== Homo sapiens ENSG00000254692 – ENSG00000254692 readthrough, Transmembrane 9 superfamily member ==

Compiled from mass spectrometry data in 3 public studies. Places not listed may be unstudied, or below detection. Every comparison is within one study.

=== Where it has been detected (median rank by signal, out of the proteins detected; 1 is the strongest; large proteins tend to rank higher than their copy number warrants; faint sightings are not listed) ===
* hESC-derived organoids  no. 3300 of 7200 (1 study)
* cultured adipocytes  no. 3400 of 6000 (1 study)

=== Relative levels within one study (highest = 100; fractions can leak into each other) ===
* adipocytes 100, white adipose tissue 54, stromal vascular fraction 47

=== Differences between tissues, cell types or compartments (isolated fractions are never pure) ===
* primary adipocytes vs stromal vascular fraction, in Homo sapiens: 2x higher (n=7)